Sus scrofa XP_013840673.2 myosin light chain kinase 2, skeletal/cardiac muscle

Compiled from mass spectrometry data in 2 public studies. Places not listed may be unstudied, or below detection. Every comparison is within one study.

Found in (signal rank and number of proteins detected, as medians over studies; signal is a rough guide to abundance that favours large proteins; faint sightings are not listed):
triceps brachii muscle | no. 190 of 950 (1 study)
biceps femoris muscle | no. 250 of 910 (1 study)
skeletal muscle | no. 400 of 1800 (2 studies, 380 to 430)
skeletal muscle (thigh) | no. 440 of 1700 (1 study)
skeletal muscle (upper arm) | no. 470 of 1600 (1 study)

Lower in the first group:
DMD exon 52 deletion vs wild type, younger than 1 week [skeletal muscle of domestic pigs]: 2.7× (n=4)